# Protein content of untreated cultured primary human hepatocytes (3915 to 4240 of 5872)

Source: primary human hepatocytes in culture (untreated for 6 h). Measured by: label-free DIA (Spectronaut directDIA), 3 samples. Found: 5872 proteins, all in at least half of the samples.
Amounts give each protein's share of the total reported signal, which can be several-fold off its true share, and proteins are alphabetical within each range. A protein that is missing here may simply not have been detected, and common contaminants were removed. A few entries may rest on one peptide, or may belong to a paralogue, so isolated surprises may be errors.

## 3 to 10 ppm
• ACBD4 Acyl-CoA-binding domain-containing protein 4 [Q8NC06]
• AFG1L AFG1-like ATPase [Q8WV93]
• AGO2 Protein argonaute-2 [Q9UKV8]
• AGO4 Protein argonaute-4 [Q9HCK5]
• AKAP8L A-kinase anchor protein 8-like [Q9ULX6]
• AKAP9 A-kinase anchor protein 9 [Q99996]
• ALG14 UDP-N-acetylglucosamine transferase subunit ALG14 [Q96F25]
• ALPL Alkaline phosphatase, tissue-nonspecific isozyme [P05186]
• ANKZF1 tRNA endonuclease ANKZF1 [Q9H8Y5]
• ANXA1 Annexin A1 [P04083]
• AOC3 Amine oxidase [copper-containing] 3 [Q16853]
• APOC2 Apolipoprotein C-II [P02655]
• ARAF Serine/threonine-protein kinase A-Raf [P10398]
• ARFGEF1 Brefeldin A-inhibited guanine nucleotide-exchange protein 1 [Q9Y6D6]
• ARHGAP17 Rho GTPase-activating protein 17 [Q68EM7]
• ASCC1 Activating signal cointegrator 1 complex subunit 1 [Q8N9N2]
• ATG16L1 Autophagy-related protein 16-1 [Q676U5]
• ATG4B Cysteine protease ATG4B [Q9Y4P1]
• ATRN Attractin [O75882]
• BAG5 BAG family molecular chaperone regulator 5 [Q9UL15]
• BET1 BET1 homolog [O15155]
• BOLA3 BolA-like protein 3 [Q53S33]
• BRD4 Bromodomain-containing protein 4 [O60885]
• C8orf33 UPF0488 protein C8orf33 [Q9H7E9]
• CA5B Carbonic anhydrase 5B, mitochondrial [Q9Y2D0]
• CALCOCO1 Calcium-binding and coiled-coil domain-containing protein 1 [Q9P1Z2]
• CALHM4 Calcium homeostasis modulator protein 4 [Q5JW98]
• CAMK2G Calcium/calmodulin-dependent protein kinase type II subunit gamma [Q13555]
• CAMSAP3 Calmodulin-regulated spectrin-associated protein 3 [Q9P1Y5]
• CAP2 Adenylyl cyclase-associated protein 2 [P40123]
• CASP1 Caspase-1 [P29466]
• CCDC134 Coiled-coil domain-containing protein 134 [Q9H6E4]
• CD274 Programmed cell death 1 ligand 1 [Q9NZQ7]
• CDC16 Cell division cycle protein 16 homolog [Q13042]
• CEBPB CCAAT/enhancer-binding protein beta [P17676]
• CERT1 Ceramide transfer protein [Q9Y5P4]
• CHCHD1 Small ribosomal subunit protein mS37 [Q96BP2]
• CHCHD7 Coiled-coil-helix-coiled-coil-helix domain-containing protein 7 [Q9BUK0]
• CHN2 Beta-chimaerin [P52757]
• CHPT1 Cholinephosphotransferase 1 [Q8WUD6]
• CLN5 Bis(monoacylglycero)phosphate synthase CLN5 [O75503]
• CNOT7 CCR4-NOT transcription complex subunit 7 [Q9UIV1]
• CNOT9 CCR4-NOT transcription complex subunit 9 [Q92600]
• COG2 Conserved oligomeric Golgi complex subunit 2 [Q14746]
• COQ10B Coenzyme Q-binding protein COQ10 homolog B, mitochondrial [Q9H8M1]
• CPSF4 Cleavage and polyadenylation specificity factor subunit 4 [O95639]
• CRTC1 CREB-regulated transcription coactivator 1 [Q6UUV9]
• CUL4B Cullin-4B [Q13620]
• CWC22 Pre-mRNA-splicing factor CWC22 homolog [Q9HCG8]
• DCAF13 DDB1- and CUL4-associated factor 13 [Q9NV06]
• DCTN5 Dynactin subunit 5 [Q9BTE1]
• DCUN1D5 DCN1-like protein 5 [Q9BTE7]
• DDB2 DNA damage-binding protein 2 [Q92466]
• DDX41 Probable ATP-dependent RNA helicase DDX41 [Q9UJV9]
• DEGS1 Sphingolipid delta(4)-desaturase DES1 [O15121]
• DHX36 ATP-dependent DNA/RNA helicase DHX36 [Q9H2U1]
• DLGAP4 Disks large-associated protein 4 [Q9Y2H0]
• DNAAF5 Dynein axonemal assembly factor 5 [Q86Y56]
• DNTTIP2 Deoxynucleotidyltransferase terminal-interacting protein 2 [Q5QJE6]
• DOCK7 Dedicator of cytokinesis protein 7 [Q96N67]
• DPH2 2-(3-amino-3-carboxypropyl)histidine synthase subunit 2 [Q9BQC3]
• DPH5 Diphthine methyl ester synthase [Q9H2P9]
• DYRK1A Dual specificity tyrosine-phosphorylation-regulated kinase 1A [Q13627]
• EBNA1BP2 Probable rRNA-processing protein EBP2 [Q99848]
• ECSIT Evolutionarily conserved signaling intermediate in Toll pathway, mitochondrial [Q9BQ95]
• ELOF1 Transcription elongation factor 1 homolog [P60002]
• ENDOD1 Endonuclease domain-containing 1 protein [O94919]
• EPM2AIP1 EPM2A-interacting protein 1 [Q7L775]
• ERI3 ERI1 exoribonuclease 3 [O43414]
• EXOC5 Exocyst complex component 5 [O00471]
• EXOC8 Exocyst complex component 8 [Q8IYI6]
• FADD FAS-associated death domain protein [Q13158]
• FAM20B Glycosaminoglycan xylosylkinase [O75063]
• FAM91A1 Protein FAM91A1 [Q658Y4]
• FCER1G High affinity immunoglobulin epsilon receptor subunit gamma [P30273]
• FHL2 Four and a half LIM domains protein 2 [Q14192]
• FICD Protein adenylyltransferase FICD [Q9BVA6]
• FKBP15 FK506-binding protein 15 [Q5T1M5]
• FNTB Protein farnesyltransferase subunit beta [P49356]
• FPGT Fucose-1-phosphate guanylyltransferase [O14772]
• FTH1 Ferritin heavy chain [P02794]
• FXN Frataxin, mitochondrial [Q16595]
• GATAD2B Transcriptional repressor p66-beta [Q8WXI9]
• GATB Glutamyl-tRNA(Gln) amidotransferase subunit B, mitochondrial [O75879]
• GEMIN5 Gem-associated protein 5 [Q8TEQ6]
• GFM2 Ribosome-releasing factor 2, mitochondrial [Q969S9]
• GIPC1 PDZ domain-containing protein GIPC1 [O14908]
• GIT2 ARF GTPase-activating protein GIT2 [Q14161]
• GNG5 Guanine nucleotide-binding protein G(I)/G(S)/G(O) subunit gamma-5 [P63218]
• GTF3C5 General transcription factor 3C polypeptide 5 [Q9Y5Q8]
• GTPBP10 GTP-binding protein 10 [A4D1E9]
• GXYLT1 Glucoside xylosyltransferase 1 [Q4G148]
• HEATR1 HEAT repeat-containing protein 1 [Q9H583]
• HECTD3 E3 ubiquitin-protein ligase HECTD3 [Q5T447]
• HEXIM1 Protein HEXIM1 [O94992]
• HIKESHI Protein Hikeshi [Q53FT3]
• HMGCR 3-hydroxy-3-methylglutaryl-coenzyme A reductase [P04035]
• HNRNPCL3/HNRNPCL1/HNRNPCL4 Heterogeneous nuclear ribonucleoprotein C-like 3 [B7ZW38]
• HOXB9/HOXD9/HOXD10/… Homeobox protein Hox-B9 [P17482]
• HS2ST1 Heparan sulfate 2-O-sulfotransferase 1 [Q7LGA3]
• IFIT5 Interferon-induced protein with tetratricopeptide repeats 5 [Q13325]
• IGLL5/IGLC6/IGLC1/… Immunoglobulin lambda-like polypeptide 5 [B9A064]
• IKBKG NF-kappa-B essential modulator [Q9Y6K9]
• IMP3 U3 small nucleolar ribonucleoprotein protein IMP3 [Q9NV31]
• IMP4 U3 small nucleolar ribonucleoprotein protein IMP4 [Q96G21]
• IMPACT Protein IMPACT [Q9P2X3]
• INTS3 Integrator complex subunit 3 [Q68E01]
• INTS7 Integrator complex subunit 7 [Q9NVH2]
• IPO8 Importin-8 [O15397]
• IQSEC1 IQ motif and SEC7 domain-containing protein 1 [Q6DN90]
• IRF2BP2 Interferon regulatory factor 2-binding protein 2 [Q7Z5L9]
• ITPA Inosine triphosphate pyrophosphatase [Q9BY32]
• JMJD6 Bifunctional arginine demethylase and lysyl-hydroxylase JMJD6 [Q6NYC1]
• LARP1B La-related protein 1B [Q659C4]
• LEMD3 Inner nuclear membrane protein Man1 [Q9Y2U8]
• LIMS1 LIM and senescent cell antigen-like-containing domain protein 1 [P48059]
• LMBRD1 Lysosomal cobalamin transport escort protein LMBD1 [Q9NUN5]
• LRSAM1 E3 ubiquitin-protein ligase LRSAM1 [Q6UWE0]
• LTV1 Protein LTV1 homolog [Q96GA3]
• LYRM4 LYR motif-containing protein 4 [Q9HD34]
• LYRM9 LYR motif-containing protein 9 [A8MSI8]
• MANEA Glycoprotein endo-alpha-1,2-mannosidase [Q5SRI9]
• MAP2K6 Dual specificity mitogen-activated protein kinase kinase 6 [P52564]
• MAPK8 Mitogen-activated protein kinase 8 [P45983]
• MASP2 Mannan-binding lectin serine protease 2 [O00187]
• MCMBP Mini-chromosome maintenance complex-binding protein [Q9BTE3]
• MCU Calcium uniporter protein, mitochondrial [Q8NE86]
• MED18 Mediator of RNA polymerase II transcription subunit 18 [Q9BUE0]
• MINDY1 Ubiquitin carboxyl-terminal hydrolase MINDY-1 [Q8N5J2]
• MLF2 Myeloid leukemia factor 2 [Q15773]
• MPHOSPH6 M-phase phosphoprotein 6 [Q99547]
• MPV17L2 Mpv17-like protein 2 [Q567V2]
• MRPL12 Large ribosomal subunit protein bL12m [P52815]
• MRPL3 Large ribosomal subunit protein uL3m [P09001]
• MRPL52 Large ribosomal subunit protein mL52 [Q86TS9]
• MRPS21 Small ribosomal subunit protein bS21m [P82921]
• MRPS30 Large ribosomal subunit protein mL65 [Q9NP92]
• MRPS33 Small ribosomal subunit protein mS33 [Q9Y291]
• MSI2 RNA-binding protein Musashi homolog 2 [Q96DH6]
• MT1F Metallothionein-1F [P04733]
• MTFMT Methionyl-tRNA formyltransferase, mitochondrial [Q96DP5]
• MTR Methionine synthase [Q99707]
• MYH7 Myosin-7 [P12883]
• NAA25 N-alpha-acetyltransferase 25, NatB auxiliary subunit [Q14CX7]
• NAV2 Neuron navigator 2 [Q8IVL1]
• NCBP2 Nuclear cap-binding protein subunit 2 [P52298]
• NDUFAF1 Complex I intermediate-associated protein 30, mitochondrial [Q9Y375]
• NEDD4L E3 ubiquitin-protein ligase NEDD4-like [Q96PU5]
• NEMF Ribosome quality control complex subunit NEMF [O60524]
• NOL10 Nucleolar protein 10 [Q9BSC4]
• NOL11 Nucleolar protein 11 [Q9H8H0]
• NOS1AP Carboxyl-terminal PDZ ligand of neuronal nitric oxide synthase protein [O75052]
• NRBF2 Nuclear receptor-binding factor 2 [Q96F24]
• NSUN5 28S rRNA (cytosine-C(5))-methyltransferase [Q96P11]
• NT5C3A Cytosolic 5'-nucleotidase 3A [Q9H0P0]
• NUCB2 Nucleobindin-2 [P80303]
• NUDCD1 NudC domain-containing protein 1 [Q96RS6]
• NUDT16L1 Tudor-interacting repair regulator protein [Q9BRJ7]
• OSBPL11 Oxysterol-binding protein-related protein 11 [Q9BXB4]
• OSGEPL1 tRNA N6-adenosine threonylcarbamoyltransferase, mitochondrial [Q9H4B0]
• OTUD7B OTU domain-containing protein 7B [Q6GQQ9]
• PAAF1 Proteasomal ATPase-associated factor 1 [Q9BRP4]
• PAF1 RNA polymerase II-associated factor 1 homolog [Q8N7H5]
• PAPOLA Poly(A) polymerase alpha [P51003]
• PARP4 Protein mono-ADP-ribosyltransferase PARP4 [Q9UKK3]
• PCDH1 Protocadherin-1 [Q08174]
• PCIF1 mRNA (2'-O-methyladenosine-N(6)-)-methyltransferase [Q9H4Z3]
• PDK2 [Pyruvate dehydrogenase (acetyl-transferring)] kinase isozyme 2, mitochondrial [Q15119]
• PDLIM7 PDZ and LIM domain protein 7 [Q9NR12]
• PGGT1B Geranylgeranyl transferase type-1 subunit beta [P53609]
• PI4KA Phosphatidylinositol 4-kinase alpha [P42356]
• PIGT GPI-anchor transamidase component PIGT [Q969N2]
• PIK3R4 Phosphoinositide 3-kinase regulatory subunit 4 [Q99570]
• PIP4P1 Type 1 phosphatidylinositol 4,5-bisphosphate 4-phosphatase [Q86T03]
• PISD Phosphatidylserine decarboxylase proenzyme, mitochondrial [Q9UG56]
• PLEKHA1 Pleckstrin homology domain-containing family A member 1 [Q9HB21]
• PLEKHF1 Pleckstrin homology domain-containing family F member 1 [Q96S99]
• PLEKHF2 Pleckstrin homology domain-containing family F member 2 [Q9H8W4]
• PLRG1 Pleiotropic regulator 1 [O43660]
• PMM1 Phosphomannomutase 1 [Q92871]
• PPIL4 Peptidyl-prolyl cis-trans isomerase-like 4 [Q8WUA2]
• PPM1K Protein phosphatase Mn(2+)-dependent 1K [Q8N3J5]
• PPP1R11 E3 ubiquitin-protein ligase PPP1R11 [O60927]
• PPP1R12C Protein phosphatase 1 regulatory subunit 12C [Q9BZL4]
• PPP2R2D Serine/threonine-protein phosphatase 2A 55 kDa regulatory subunit B delta isoform [Q66LE6]
• PPP6R3 Serine/threonine-protein phosphatase 6 regulatory subunit 3 [Q5H9R7]
• PPWD1 Peptidylprolyl isomerase domain and WD repeat-containing protein 1 [Q96BP3]
• PRKACB cAMP-dependent protein kinase catalytic subunit beta [P22694]
• PROS1 Vitamin K-dependent protein S [P07225]
• PRP4K Serine/threonine-protein kinase PRP4 homolog [Q13523]
• PSMG3 Proteasome assembly chaperone 3 [Q9BT73]
• PTBP2 Polypyrimidine tract-binding protein 2 [Q9UKA9]
• PUS7 Pseudouridylate synthase 7 homolog [Q96PZ0]
• PXN Paxillin [P49023]
• PZP Pregnancy zone protein [P20742]
• QTRT2 Queuine tRNA-ribosyltransferase accessory subunit 2 [Q9H974]
• RAB22A Ras-related protein Rab-22A [Q9UL26]
• RAB29 Ras-related protein Rab-7L1 [O14966]
• RAD23A UV excision repair protein RAD23 homolog A [P54725]
• RALGAPA2 Ral GTPase-activating protein subunit alpha-2 [Q2PPJ7]
• RAMAC RNA guanine-N7 methyltransferase activating subunit [Q9BTL3]
• RBM22 Pre-mRNA-splicing factor RBM22 [Q9NW64]
• RBM5 RNA-binding protein 5 [P52756]
• RBM7 RNA-binding protein 7 [Q9Y580]
• RFC2 Replication factor C subunit 2 [P35250]
• RILP Rab-interacting lysosomal protein [Q96NA2]
• RIOX2 Ribosomal oxygenase 2 [Q8IUF8]
• RMC1 Regulator of MON1-CCZ1 complex [Q96DM3]
• RNASE6 Ribonuclease K6 [Q93091]
• RNF14 E3 ubiquitin-protein ligase RNF14 [Q9UBS8]
• RPL26L1 Ribosomal protein uL24-like [Q9UNX3]
• RPL7L1 Ribosomal protein uL30-like [Q6DKI1]
• RPRD1A Regulation of nuclear pre-mRNA domain-containing protein 1A [Q96P16]
• RRP9 U3 small nucleolar RNA-interacting protein 2 [O43818]
• S100A11 Protein S100-A11 [P31949]
• SARAF Store-operated calcium entry-associated regulatory factor [Q96BY9]
• SBF1 Myotubularin-related protein 5 [O95248]
• SCAF8 SR-related and CTD-associated factor 8 [Q9UPN6]
• SCAMP1 Secretory carrier-associated membrane protein 1 [O15126]
• SCAMP2 Secretory carrier-associated membrane protein 2 [O15127]
• SDF4 45 kDa calcium-binding protein [Q9BRK5]
• SDHAF3 Succinate dehydrogenase assembly factor 3, mitochondrial [Q9NRP4]
• SEC22A Vesicle-trafficking protein SEC22a [Q96IW7]
• SELENOS Selenoprotein S [Q9BQE4]
• SERPINA4 Kallistatin [P29622]
• SGPP1 Sphingosine-1-phosphate phosphatase 1 [Q9BX95]
• SH3GLB1 Endophilin-B1 [Q9Y371]
• SHOC2 Leucine-rich repeat protein SHOC-2 [Q9UQ13]
• SHROOM1 Protein Shroom1 [Q2M3G4]
• SLC13A5 Na(+)/citrate cotransporter [Q86YT5]
• SLC30A9 Proton-coupled zinc antiporter SLC30A9, mitochondrial [Q6PML9]
• SLC38A7 Sodium-coupled neutral amino acid transporter 7 [Q9NVC3]
• SMARCA4 SWI/SNF-related matrix-associated actin-dependent regulator of chromatin subfamily A member 4 [P51532]
• SMARCC2 SWI/SNF complex subunit SMARCC2 [Q8TAQ2]
• SMN1 Survival motor neuron protein [Q16637]
• SMYD5 Protein-lysine N-trimethyltransferase SMYD5 [Q6GMV2]
• SNAP23 Synaptosomal-associated protein 23 [O00161]
• SNX18 Sorting nexin-18 [Q96RF0]
• SPG21 Maspardin [Q9NZD8]
• SPHK2 Sphingosine kinase 2 [Q9NRA0]
• SRD5A1 3-oxo-5-alpha-steroid 4-dehydrogenase 1 [P18405]
• SRD5A2 3-oxo-5-alpha-steroid 4-dehydrogenase 2 [P31213]
• SSH3 Protein phosphatase Slingshot homolog 3 [Q8TE77]
• ST3GAL1 CMP-N-acetylneuraminate-beta-galactosamide-alpha-2,3-sialyltransferase 1 [Q11201]
• STAMBP STAM-binding protein [O95630]
• STK3 Serine/threonine-protein kinase 3 [Q13188]
• SVIL Supervillin [O95425]
• SYMPK Symplekin [Q92797]
• TAF7 Transcription initiation factor TFIID subunit 7 [Q15545]
• TAMM41 Phosphatidate cytidylyltransferase, mitochondrial [Q96BW9]
• TAPBPL Tapasin-related protein [Q9BX59]
• TAX1BP3 Tax1-binding protein 3 [O14907]
• TBC1D13 TBC1 domain family member 13 [Q9NVG8]
• TBC1D22A TBC1 domain family member 22A [Q8WUA7]
• TCF25 Ribosome quality control complex subunit TCF25 [Q9BQ70]
• TDP2 Tyrosyl-DNA phosphodiesterase 2 [O95551]
• TFB1M Dimethyladenosine transferase 1, mitochondrial [Q8WVM0]
• TFCP2 Alpha-globin transcription factor CP2 [Q12800]
• TFIP11 Tuftelin-interacting protein 11 [Q9UBB9]
• TFPI Tissue factor pathway inhibitor [P10646]
• THOC5 THO complex subunit 5 [Q13769]
• THOC6 THO complex subunit 6 [Q86W42]
• TJP3 Tight junction protein ZO-3 [O95049]
• TLN2 Talin-2 [Q9Y4G6]
• TMEM143 Transmembrane protein 143 [Q96AN5]
• TMEM165 Putative divalent cation/proton antiporter TMEM165 [Q9HC07]
• TMEM179B Transmembrane protein 179B [Q7Z7N9]
• TMEM223 Transmembrane protein 223 [A0PJW6]
• TMEM263 Transmembrane protein 263 [Q8WUH6]
• TMEM30A Cell cycle control protein 50A [Q9NV96]
• TMEM47 Transmembrane protein 47 [Q9BQJ4]
• TMEM50B Transmembrane protein 50B [P56557]
• TMEM62 Transmembrane protein 62 [Q0P6H9]
• TMEM63B Mechanosensitive cation channel TMEM63B [Q5T3F8]
• TMF1 TATA element modulatory factor [P82094]
• TNIP1 TNFAIP3-interacting protein 1 [Q15025]
• TNRC6B Trinucleotide repeat-containing gene 6B protein [Q9UPQ9]
• TOMM5 Mitochondrial import receptor subunit TOM5 homolog [Q8N4H5]
• TOMM6 Mitochondrial import receptor subunit TOM6 homolog [Q96B49]
• TOR2A Torsin-2A [Q5JU69]
• TRAPPC12 Trafficking protein particle complex subunit 12 [Q8WVT3]
• TREX1 Three-prime repair exonuclease 1 [Q9NSU2]
• TRIP6 Thyroid receptor-interacting protein 6 [Q15654]
• TRMT1 tRNA (guanine(26)-N(2))-dimethyltransferase [Q9NXH9]
• TRMT61B tRNA (adenine(58)-N(1))-methyltransferase, mitochondrial [Q9BVS5]
• TUT7 Terminal uridylyltransferase 7 [Q5VYS8]
• TXNDC9 Thioredoxin domain-containing protein 9 [O14530]
• TYW5 tRNA wybutosine-synthesizing protein 5 [A2RUC4]
• UBAP2 Ubiquitin-associated protein 2 [Q5T6F2]
• UBE2A Ubiquitin-conjugating enzyme E2 A [P49459]
• UBE2G2 Ubiquitin-conjugating enzyme E2 G2 [P60604]
• UBE2O (E3-independent) E2 ubiquitin-conjugating enzyme [Q9C0C9]
• UBE3C Ubiquitin-protein ligase E3C [Q15386]
• UBQLN2 Ubiquilin-2 [Q9UHD9]
• UBR1 E3 ubiquitin-protein ligase UBR1 [Q8IWV7]
• UBR2 E3 ubiquitin-protein ligase UBR2 [Q8IWV8]
• UBR3 E3 ubiquitin-protein ligase UBR3 [Q6ZT12]
• UBXN6 UBX domain-containing protein 6 [Q9BZV1]
• UQCR11 Cytochrome b-c1 complex subunit 10 [O14957]
• USP16 Ubiquitin carboxyl-terminal hydrolase 16 [Q9Y5T5]
• USP4 Ubiquitin carboxyl-terminal hydrolase 4 [Q13107]
• UTP6 U3 small nucleolar RNA-associated protein 6 homolog [Q9NYH9]
• VAMP3 Vesicle-associated membrane protein 3 [Q15836]
• VPS13C Intermembrane lipid transfer protein VPS13C [Q709C8]
• VPS33A Vacuolar protein sorting-associated protein 33A [Q96AX1]
• VPS50 Syndetin [Q96JG6]
• VPS52 Vacuolar protein sorting-associated protein 52 homolog [Q8N1B4]
• VWA3A von Willebrand factor A domain-containing protein 3A [A6NCI4]
• WDFY1 WD repeat and FYVE domain-containing protein 1 [Q8IWB7]
• WDR24 GATOR2 complex protein WDR24 [Q96S15]
• WDR3 WD repeat-containing protein 3 [Q9UNX4]
• WDR45 WD repeat domain phosphoinositide-interacting protein 4 [Q9Y484]
• WDTC1 WD and tetratricopeptide repeats protein 1 [Q8N5D0]
• WFS1 Wolframin [O76024]
• WWOX WW domain-containing oxidoreductase [Q9NZC7]
• XAB2 Pre-mRNA-splicing factor SYF1 [Q9HCS7]
• XIAP E3 ubiquitin-protein ligase XIAP [P98170]
• XIRP2 Xin actin-binding repeat-containing protein 2 [A4UGR9]
• XPO4 Exportin-4 [Q9C0E2]
• YAP1 Transcriptional coactivator YAP1 [P46937]
• YIF1B Protein YIF1B [Q5BJH7]
• YJU2 Splicing factor YJU2 [Q9BW85]
• YRDC Threonylcarbamoyl-AMP synthase [Q86U90]
• YTHDC2 3'-5' RNA helicase YTHDC2 [Q9H6S0]
• ZFP91 E3 ubiquitin-protein ligase ZFP91 [Q96JP5]
• ZNF598 E3 ubiquitin-protein ligase ZNF598 [Q86UK7]